## Macaca mulatta CAMKK1 calcium/calmodulin-dependent protein kinase

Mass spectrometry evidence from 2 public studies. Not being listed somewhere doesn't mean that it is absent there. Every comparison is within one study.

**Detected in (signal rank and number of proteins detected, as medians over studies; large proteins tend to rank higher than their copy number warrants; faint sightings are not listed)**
- hypothalamus  rank 1100 of 6100 (1 study)
- supramarginal gyrus  rank 1600 of 6200 (1 study)
- dorsolateral prefrontal cortex  rank 690 of 1100 (1 study)
- superior temporal gyrus  rank 1700 of 6000 (1 study)
- frontal pole  rank 1700 of 6000 (1 study)
- hippocampus  rank 2600 of 5800 (1 study)